Title: Cavia porcellus ARHGEF2 (Uncharacterized protein)

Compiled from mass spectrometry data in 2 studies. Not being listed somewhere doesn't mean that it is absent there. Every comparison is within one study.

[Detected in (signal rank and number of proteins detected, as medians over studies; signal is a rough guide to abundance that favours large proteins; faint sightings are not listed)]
choroid  no. 790 of 6700 (1 study)
sclera  no. 1600 of 6100 (1 study)

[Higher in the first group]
aortic constriction plus isoproterenol heart failure vs sham control, in left ventricle free wall of guinea pig hearts: 1.5-fold (n=4)

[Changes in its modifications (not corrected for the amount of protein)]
S1079 phosphorylation (XP_005006224.2): aortic constriction plus isoproterenol heart failure vs sham control, in left ventricle free wall of guinea pig hearts: 1.6-fold lower (n=4)